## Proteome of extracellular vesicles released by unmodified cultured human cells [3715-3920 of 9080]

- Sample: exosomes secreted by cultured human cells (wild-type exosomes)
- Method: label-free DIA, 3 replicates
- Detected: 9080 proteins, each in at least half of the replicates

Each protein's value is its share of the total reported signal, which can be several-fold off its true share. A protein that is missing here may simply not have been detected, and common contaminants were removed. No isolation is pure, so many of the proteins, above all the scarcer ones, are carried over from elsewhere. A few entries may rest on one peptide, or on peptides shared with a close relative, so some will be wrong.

| gene | accession | protein name | amount (ppm) |
| --- | --- | --- | --- |
| PDCD2L | Q9BRP1 | Programmed cell death protein 2-like | 21 |
| UNC119 | Q13432 | Protein unc-119 homolog A | 21 |
| LRATD2 | Q96KN1 | Protein LRATD2 | 21 |
| ARFGEF3 | Q5TH69 | Brefeldin A-inhibited guanine nucleotide-exchange protein 3 | 21 |
| ATP6V1C1 | P21283 | V-type proton ATPase subunit C 1 | 21 |
| CDK12 | Q9NYV4 | Cyclin-dependent kinase 12 | 21 |
| VPS13B | Q7Z7G8 | Intermembrane lipid transfer protein VPS13B | 21 |
| DGCR8 | Q8WYQ5 | Microprocessor complex subunit DGCR8 | 21 |
| IMP3 | Q9NV31 | U3 small nucleolar ribonucleoprotein protein IMP3 | 21 |
| NDUFA13 | Q9P0J0 | NADH dehydrogenase [ubiquinone] 1 alpha subcomplex subunit 13 | 21 |
| STX5 | Q13190 | Syntaxin-5 | 21 |
| KANK1 | Q14678 | KN motif and ankyrin repeat domain-containing protein 1 | 21 |
| IFNGR1 | P15260 | Interferon gamma receptor 1 | 21 |
| TSEN54 | Q7Z6J9 | tRNA-splicing endonuclease subunit Sen54 | 20 |
| DUSP3 | P51452 | Dual specificity protein phosphatase 3 | 20 |
| SPAG5 | Q96R06 | Sperm-associated antigen 5 | 20 |
| L1RE1 | Q9UN81 | LINE-1 retrotransposable element ORF1 protein | 20 |
| RTTN | Q86VV8 | Rotatin | 20 |
| ARMC10 | Q8N2F6 | Armadillo repeat-containing protein 10 | 20 |
| SMAGP | Q0VAQ4 | Small cell adhesion glycoprotein | 20 |
| HTATIP2 | Q9BUP3 | Protein HTATIP2 | 20 |
| ERO1A | Q96HE7 | ERO1-like protein alpha | 20 |
| PRKD2 | Q9BZL6 | Serine/threonine-protein kinase D2 | 20 |
| APOBEC3D | Q96AK3 | DNA dC->dU-editing enzyme APOBEC-3D | 20 |
| SUGP2 | Q8IX01 | SURP and G-patch domain-containing protein 2 | 20 |
| UBE2K | P61086 | Ubiquitin-conjugating enzyme E2 K | 20 |
| AKR1A1 | P14550 | Aldo-keto reductase family 1 member A1 | 20 |
| SSH3 | Q8TE77 | Protein phosphatase Slingshot homolog 3 | 20 |
| FHIP1B | Q8N612 | FHF complex subunit HOOK-interacting protein 1B | 20 |
| DHX57 | Q6P158 | Putative ATP-dependent RNA helicase DHX57 | 20 |
| HEBP2 | Q9Y5Z4 | Heme-binding protein 2 | 20 |
| CCDC141 | Q6ZP82 | Coiled-coil domain-containing protein 141 | 20 |
| PGAP6 | Q9HCN3 | Post-GPI attachment to proteins factor 6 | 20 |
| ASAP2 | O43150 | Arf-GAP with SH3 domain, ANK repeat and PH domain-containing protein 2 | 20 |
| LZTFL1 | Q9NQ48 | Leucine zipper transcription factor-like protein 1 | 20 |
| METRNL | Q641Q3 | Meteorin-like protein | 20 |
| YKT6 | O15498 | Synaptobrevin homolog YKT6 | 20 |
| CELSR2 | Q9HCU4 | Cadherin EGF LAG seven-pass G-type receptor 2 | 20 |
| FNBP1 | Q96RU3 | Formin-binding protein 1 | 20 |
| PNO1 | Q9NRX1 | RNA-binding protein PNO1 | 20 |
| DDX56 | Q9NY93 | Probable ATP-dependent RNA helicase DDX56 | 20 |
| MOB2 | Q70IA6 | MOB kinase activator 2 | 20 |
| BBS9 | Q3SYG4 | Protein PTHB1 | 20 |
| CDKN2A | P42771 | Cyclin-dependent kinase inhibitor 2A | 20 |
| YIPF5 | Q969M3 | Protein YIPF5 | 20 |
| NCOA2 | Q15596 | Nuclear receptor coactivator 2 | 20 |
| UBE2T | Q9NPD8 | Ubiquitin-conjugating enzyme E2 T | 20 |
| NUB1 | Q9Y5A7 | NEDD8 ultimate buster 1 | 20 |
| METTL25 | Q8N6Q8 | Probable methyltransferase-like protein 25 | 20 |
| JAK1 | P23458 | Tyrosine-protein kinase JAK1 | 20 |
| DDX59 | Q5T1V6 | Probable ATP-dependent RNA helicase DDX59 | 20 |
| WIZ | O95785 | Protein Wiz | 20 |
| AKT1S1 | Q96B36 | Proline-rich AKT1 substrate 1 | 20 |
| PCM1 | Q15154 | Pericentriolar material 1 protein | 20 |
| TXNDC12 | O95881 | Thioredoxin domain-containing protein 12 | 20 |
| CEP192 | Q8TEP8 | Centrosomal protein of 192 kDa | 20 |
| RGP1 | Q92546 | RAB6A-GEF complex partner protein 2 | 20 |
| CNTNAP1 | P78357 | Contactin-associated protein 1 | 20 |
| TRAF2 | Q12933 | TNF receptor-associated factor 2 | 20 |
| VPS37A | Q8NEZ2 | Vacuolar protein sorting-associated protein 37A | 20 |
| ACVR1 | Q04771 | Activin receptor type-1 | 20 |
| TMED4 | Q7Z7H5 | Transmembrane emp24 domain-containing protein 4 | 20 |
| NDUFA4 | O00483 | Cytochrome c oxidase subunit NDUFA4 | 20 |
| MED24 | O75448 | Mediator of RNA polymerase II transcription subunit 24 | 20 |
| TMEM179B | Q7Z7N9 | Transmembrane protein 179B | 20 |
| IFT52 | Q9Y366 | Intraflagellar transport protein 52 homolog | 20 |
| FBXW8 | Q8N3Y1 | F-box/WD repeat-containing protein 8 | 20 |
| GNA12 | Q03113 | Guanine nucleotide-binding protein subunit alpha-12 | 20 |
| COX5B | P10606 | Cytochrome c oxidase subunit 5B, mitochondrial | 20 |
| MARK2 | Q7KZI7 | Serine/threonine-protein kinase MARK2 | 20 |
| LIMA1 | Q9UHB6 | LIM domain and actin-binding protein 1 | 20 |
| UHRF1 | Q96T88 | E3 ubiquitin-protein ligase UHRF1 | 20 |
| CNRIP1 | Q96F85 | CB1 cannabinoid receptor-interacting protein 1 | 20 |
| ARHGEF10 | O15013 | Rho guanine nucleotide exchange factor 10 | 20 |
| PLCL2 | Q9UPR0 | Inactive phospholipase C-like protein 2 | 20 |
| THG1L | Q9NWX6 | Probable tRNA(His) guanylyltransferase | 20 |
| NELFA | Q9H3P2 | Negative elongation factor A | 20 |
| DAZAP1 | Q96EP5 | DAZ-associated protein 1 | 20 |
| COL14A1 | Q05707 | Collagen alpha-1(XIV) chain | 20 |
| SNRPG | P62308 | Small nuclear ribonucleoprotein G | 20 |
| B4GALNT4 | Q76KP1 | N-acetyl-beta-glucosaminyl-glycoprotein 4-beta-N-acetylgalactosaminyltransferase 1 | 20 |
| SRSF4 | Q08170 | Serine/arginine-rich splicing factor 4 | 20 |
| ARMC1 | Q9NVT9 | Armadillo repeat-containing protein 1 | 20 |
| CYP4Z1 | Q86W10 | Cytochrome P450 4Z1 | 20 |
| ITPKC | Q96DU7 | Inositol-trisphosphate 3-kinase C | 20 |
| DCAF7 | P61962 | DDB1- and CUL4-associated factor 7 | 20 |
| RASSF8 | Q8NHQ8 | Ras association domain-containing protein 8 | 20 |
| OCLN | Q16625 | Occludin | 20 |
| ATP2C1 | P98194 | Calcium-transporting ATPase type 2C member 1 | 20 |
| CCN2 | P29279 | CCN family member 2 | 20 |
| DCAF10 | Q5QP82 | DDB1- and CUL4-associated factor 10 | 20 |
| BANP | Q8N9N5 | Protein BANP | 20 |
| EGLN1 | Q9GZT9 | Egl nine homolog 1 | 19 |
| BLTP3A | Q6BDS2 | Bridge-like lipid transfer protein family member 3A | 19 |
| AKT2 | P31751 | RAC-beta serine/threonine-protein kinase | 19 |
| HELLS | Q9NRZ9 | Lymphoid-specific helicase | 19 |
| ABR | Q12979 | Active breakpoint cluster region-related protein | 19 |
| FMR1 | Q06787 | Fragile X messenger ribonucleoprotein 1 | 19 |
| SYT1 | P21579 | Synaptotagmin-1 | 19 |
| PTGR2 | Q8N8N7 | Prostaglandin reductase 2 | 19 |
| RFK | Q969G6 | Riboflavin kinase | 19 |
| MED13 | Q9UHV7 | Mediator of RNA polymerase II transcription subunit 13 | 19 |
| SPOCK1 | Q08629 | Testican-1 | 19 |
| NDUFAF2 | Q8N183 | NADH dehydrogenase [ubiquinone] 1 alpha subcomplex assembly factor 2 | 19 |
| SMG9 | Q9H0W8 | Nonsense-mediated mRNA decay factor SMG9 | 19 |
| TRIM65 | Q6PJ69 | E3 ubiquitin-protein ligase TRIM65 | 19 |
| MED12 | Q93074 | Mediator of RNA polymerase II transcription subunit 12 | 19 |
| MAP2K4 | P45985 | Dual specificity mitogen-activated protein kinase kinase 4 | 19 |
| DENND2C | Q68D51 | DENN domain-containing protein 2C | 19 |
| FZD1 | Q9UP38 | Frizzled-1 | 19 |
| DHX33 | Q9H6R0 | ATP-dependent RNA helicase DHX33 | 19 |
| CASP6 | P55212 | Caspase-6 | 19 |
| SFSWAP | Q12872 | Splicing factor, suppressor of white-apricot homolog | 19 |
| NEDD8 | Q15843 | Ubiquitin-like protein NEDD8 | 19 |
| CCDC97 | Q96F63 | Coiled-coil domain-containing protein 97 | 19 |
| EMILIN1 | Q9Y6C2 | EMILIN-1 | 19 |
| ATR | Q13535 | Serine/threonine-protein kinase ATR | 19 |
| DDI2 | Q5TDH0 | Protein DDI1 homolog 2 | 19 |
| WBP2 | Q969T9 | WW domain-binding protein 2 | 19 |
| OSM | P13725 | Oncostatin-M | 19 |
| ATG4B | Q9Y4P1 | Cysteine protease ATG4B | 19 |
| IGDCC4 | Q8TDY8 | Immunoglobulin superfamily DCC subclass member 4 | 19 |
| FUCA1 | P04066 | Tissue alpha-L-fucosidase | 19 |
| CEP250 | Q9BV73 | Centrosome-associated protein CEP250 | 19 |
| SPPL2A | Q8TCT8 | Signal peptide peptidase-like 2A | 19 |
| UFM1 | P61960 | Ubiquitin-fold modifier 1 | 19 |
| GPN2 | Q9H9Y4 | GPN-loop GTPase 2 | 19 |
| DBI | P07108 | Acyl-CoA-binding protein | 19 |
| SMAD5 | Q99717 | Mothers against decapentaplegic homolog 5 | 19 |
| PTAR1 | Q7Z6K3 | Protein prenyltransferase alpha subunit repeat-containing protein 1 | 19 |
| GTSE1 | Q9NYZ3 | G2 and S phase-expressed protein 1 | 19 |
| GOLGA2 | Q08379 | Golgin subfamily A member 2 | 19 |
| RBM7 | Q9Y580 | RNA-binding protein 7 | 19 |
| ZYG11B | Q9C0D3 | Protein zyg-11 homolog B | 19 |
| FPGT | O14772 | Fucose-1-phosphate guanylyltransferase | 19 |
| CYP20A1 | Q6UW02 | Cytochrome P450 20A1 | 19 |
| POLR3K | Q9Y2Y1 | DNA-directed RNA polymerase III subunit RPC10 | 19 |
| THUMPD2 | Q9BTF0 | U6 snRNA (guanine-N(2))-methyltransferase THUMPD2 | 19 |
| TRPM4 | Q8TD43 | Transient receptor potential cation channel subfamily M member 4 | 19 |
| METTL5 | Q9NRN9 | rRNA N(6)-adenosine-methyltransferase METTL5 | 19 |
| MYO5C | Q9NQX4 | Unconventional myosin-Vc | 19 |
| EHBP1L1 | Q8N3D4 | EH domain-binding protein 1-like protein 1 | 19 |
| SRPRA | P08240 | Signal recognition particle receptor subunit alpha | 19 |
| SYNRG | Q9UMZ2 | Synergin gamma | 19 |
| PRPF3 | O43395 | U4/U6 small nuclear ribonucleoprotein Prp3 | 19 |
| MALT1 | Q9UDY8 | Mucosa-associated lymphoid tissue lymphoma translocation protein 1 | 19 |
| ZNG1A | Q9BRT8 | Zinc-regulated GTPase metalloprotein activator 1A | 19 |
| NMT2 | O60551 | Glycylpeptide N-tetradecanoyltransferase 2 | 19 |
| PIK3R1 | P27986 | Phosphatidylinositol 3-kinase regulatory subunit alpha | 19 |
| RAB6A | P20340 | Ras-related protein Rab-6A | 19 |
| HYAL3 | O43820 | Hyaluronidase-3 | 19 |
| ACTBL2 | Q562R1 | Beta-actin-like protein 2 | 19 |
| SIK2 | Q9H0K1 | Serine/threonine-protein kinase SIK2 | 19 |
| SPG11 | Q96JI7 | Spatacsin | 19 |
| GMFB | P60983 | Glia maturation factor beta | 19 |
| SRGN | P10124 | Serglycin | 19 |
| BCL2L12 | Q9HB09 | Bcl-2-like protein 12 | 19 |
| ARID3B | Q8IVW6 | AT-rich interactive domain-containing protein 3B | 19 |
| PIP5K1A | Q99755 | Phosphatidylinositol 4-phosphate 5-kinase type-1 alpha | 19 |
| CAMSAP2 | Q08AD1 | Calmodulin-regulated spectrin-associated protein 2 | 19 |
| EP400 | Q96L91 | E1A-binding protein p400 | 19 |
| VDAC1 | P21796 | Non-selective voltage-gated ion channel VDAC1 | 19 |
| SNX8 | Q9Y5X2 | Sorting nexin-8 | 19 |
| WDR45 | Q9Y484 | WD repeat domain phosphoinositide-interacting protein 4 | 19 |
| RBFOX2 | O43251 | RNA binding protein fox-1 homolog 2 | 19 |
| PANK2 | Q9BZ23 | Pantothenate kinase 2, mitochondrial | 19 |
| ZC2HC1A | Q96GY0 | Zinc finger C2HC domain-containing protein 1A | 19 |
| PTPRU | Q92729 | Receptor-type tyrosine-protein phosphatase U | 19 |
| SACS | Q9NZJ4 | Sacsin | 19 |
| INTS1 | Q8N201 | Integrator complex subunit 1 | 19 |
| PLSCR3 | Q9NRY6 | Phospholipid scramblase 3 | 19 |
| MOCS2 | O96007 | Molybdopterin synthase catalytic subunit | 19 |
| MLF2 | Q15773 | Myeloid leukemia factor 2 | 19 |
| PDRG1 | Q9NUG6 | p53 and DNA damage-regulated protein 1 | 19 |
| MPDZ | O75970 | Multiple PDZ domain protein | 19 |
| NAA20 | P61599 | N-alpha-acetyltransferase 20 | 19 |
| RAB3IP | Q96QF0 | Rab-3A-interacting protein | 19 |
| TAX1BP3 | O14907 | Tax1-binding protein 3 | 19 |
| GAR1 | Q9NY12 | H/ACA ribonucleoprotein complex subunit 1 | 19 |
| PICALM | Q13492 | Phosphatidylinositol-binding clathrin assembly protein | 19 |
| TLL1 | O43897 | Tolloid-like protein 1 | 19 |
| WDR75 | Q8IWA0 | WD repeat-containing protein 75 | 19 |
| GNAI3 | P08754 | Guanine nucleotide-binding protein G(i) subunit alpha-3 | 19 |
| ERCC1 | P07992 | DNA excision repair protein ERCC-1 | 19 |
| WDR19 | Q8NEZ3 | WD repeat-containing protein 19 | 19 |
| GNAO1 | P09471 | Guanine nucleotide-binding protein G(o) subunit alpha | 19 |
| TOMM5 | Q8N4H5 | Mitochondrial import receptor subunit TOM5 homolog | 19 |
| ACIN1 | Q9UKV3 | Apoptotic chromatin condensation inducer in the nucleus | 19 |
| LMAN1 | P49257 | Protein ERGIC-53 | 19 |
| MYO1E | Q12965 | Unconventional myosin-Ie | 18 |
| SELENOP | P49908 | Selenoprotein P | 18 |
| SPHK2 | Q9NRA0 | Sphingosine kinase 2 | 18 |
| ACOT13 | Q9NPJ3 | Acyl-coenzyme A thioesterase 13 | 18 |
| TECPR2 | O15040 | Tectonin beta-propeller repeat-containing protein 2 | 18 |
| ZDHHC13 | Q8IUH4 | Palmitoyltransferase ZDHHC13 | 18 |
| NCOA4 | Q13772 | Nuclear receptor coactivator 4 | 18 |
| KLHL12 | Q53G59 | Kelch-like protein 12 | 18 |
| SETD2 | Q9BYW2 | Histone-lysine N-methyltransferase SETD2 | 18 |
| RPAP2 | Q8IXW5 | Putative RNA polymerase II subunit B1 CTD phosphatase RPAP2 | 18 |
| BBS1 | Q8NFJ9 | BBSome complex member BBS1 | 18 |
| PFDN4 | Q9NQP4 | Prefoldin subunit 4 | 18 |
| ZFYVE1 | Q9HBF4 | Zinc finger FYVE domain-containing protein 1 | 18 |
| ZC3H15 | Q8WU90 | Zinc finger CCCH domain-containing protein 15 | 18 |
| TMEM30A | Q9NV96 | Cell cycle control protein 50A | 18 |
| PTGES2 | Q9H7Z7 | Prostaglandin E synthase 2 | 18 |
| ZNF207 | O43670 | BUB3-interacting and GLEBS motif-containing protein ZNF207 | 18 |